## ggcx, Vitamin K-dependent gamma-carboxylase in Danio rerio

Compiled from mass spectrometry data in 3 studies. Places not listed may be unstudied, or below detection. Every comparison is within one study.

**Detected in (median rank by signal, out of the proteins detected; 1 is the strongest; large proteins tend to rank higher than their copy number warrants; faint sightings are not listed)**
* PAC2 cells [#740 of 6400 (1 study)]
* liver [#1600 of 5200 (1 study)]
* embryo [#2700 of 7700 (1 study)]

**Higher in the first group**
* day 14 (stationary phase) vs day 8 (exponential phase) [zebrafish PAC2 embryonic cell line cultured cells]: 1.6-fold (n=4)
* day 28 (late stationary phase) vs day 4 (early exponential phase) [zebrafish PAC2 embryonic cell line cultured cells]: 3.7-fold (n=3)
* day 18 (early stationary phase) vs day 7 (mid-exponential phase) [zebrafish PAC2 embryonic cell line cultured cells]: 2.5-fold (n=3)